Timp, Tissue inhibitor of metalloproteinase, Drosophila melanogaster

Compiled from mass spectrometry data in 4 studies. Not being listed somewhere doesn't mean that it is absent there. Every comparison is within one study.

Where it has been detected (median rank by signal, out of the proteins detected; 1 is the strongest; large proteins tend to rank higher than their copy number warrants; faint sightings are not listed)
  male accessory gland | rank 850 of 1600 (1 study)
  testis | rank 2400 of 5700 (1 study)
  head | rank 2800 of 5800 (2 studies, 2500 to 3100)